sto-1 Stomatin-1 in Caenorhabditis elegans

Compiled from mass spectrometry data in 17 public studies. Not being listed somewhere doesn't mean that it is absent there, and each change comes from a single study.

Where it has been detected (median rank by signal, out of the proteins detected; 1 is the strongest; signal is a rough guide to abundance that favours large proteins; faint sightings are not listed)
adult worm; #400 of 1900 (1 study)
L4 larva; #1900 of 6000 (1 study)
whole animal; #2200 of 5500 (2 studies, 1500 to 2900)
young adult; #2200 of 4900 (1 study)
whole body; #2300 of 5100 (5 studies, 1000 to 3800)
whole organism; #2300 of 3800 (5 studies, 1100 to 2700)

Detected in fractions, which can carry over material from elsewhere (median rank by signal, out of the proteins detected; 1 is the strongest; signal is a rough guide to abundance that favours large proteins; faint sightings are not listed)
whole-animal lysate, insoluble fraction; #700 of 2700 (1 study)
L4 larva, mitochondria; #1300 of 5900 (1 study)

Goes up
adult day 10 vs adult day 1, in single whole adult Caenorhabditis elegans worms: 5× (n=10)
adult day 5 vs adult day 1, in single whole adult Caenorhabditis elegans worms: 3× (n=11)
adult day 10 vs adult day 5, in single whole adult Caenorhabditis elegans worms: 1.7× (n=10)
mobility class C vs mobility class A, in single whole aged Caenorhabditis elegans worms: 1.5× (n=10)
day 6 vs day 0, wild type, in insoluble protein aggregates from Caenorhabditis elegans: 16× (n=3)
ufd-3 mutant vs wild type, in whole Caenorhabditis elegans worms: 1.7× (n=3)
day 15 vs day 1 of adulthood, wild type, in whole adult C. elegans worms: 4.1× (n=4)
adult day 12 vs adult day 2, both control RNAi, in whole adult Caenorhabditis elegans worms fed E. coli HT115: 4.9× (n=5)

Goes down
added Sip1 vs no added chaperone, in insoluble fraction of lysate from non-synchronized hsp-17 deletion Caenorhabditis elegans heated at 37 °C: 3× (n=4)

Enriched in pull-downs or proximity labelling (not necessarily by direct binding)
SUTU-7::TurboID pull-down in maco-1 mutant vs SEC-61.B TurboID control, in streptavidin pull-downs of biotinylated proteins from whole L4/young adult Caenorhabditis elegans MP3 strain: 2.2× (n=3)